Title: 4-Guanidinobutanal

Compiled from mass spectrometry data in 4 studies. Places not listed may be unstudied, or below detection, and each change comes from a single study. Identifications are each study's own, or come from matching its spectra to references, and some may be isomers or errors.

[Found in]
mother bulb (Corydalis yanhusuo)	1 study
son bulb (Corydalis yanhusuo)	1 study
fruit (Eriobotrya japonica)	1 study
kidney (Mus musculus)	1 study
cultured cells (Mycobacterium tuberculosis)	1 study